Title: PP_5489, Uncharacterized protein in Pseudomonas putida [A0A140FW43]

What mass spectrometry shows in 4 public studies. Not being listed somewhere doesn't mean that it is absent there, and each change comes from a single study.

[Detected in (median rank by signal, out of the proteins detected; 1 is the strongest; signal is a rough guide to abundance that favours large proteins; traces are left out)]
cultured cells	#1800 of 2600 (3 studies, 1100 to 1800)

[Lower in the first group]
50 uM PQQ vs DMSO, start-phase culture, in Pseudomonas putida KT2440 cells: 1.9× (n=4)
acetate vs glucose as sole carbon source, in rhamnolipid-producing Pseudomonas putida JAG1 (KT2440 derivative) cells grown in M9 mineral medium: 1.5× (n=5)

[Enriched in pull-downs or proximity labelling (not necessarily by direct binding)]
PQQ2 probe vs native PQQ, in Pseudomonas putida KT2440 cells labeled in situ and enriched on streptavidin: quantified only in PQQ2 probe (n=4)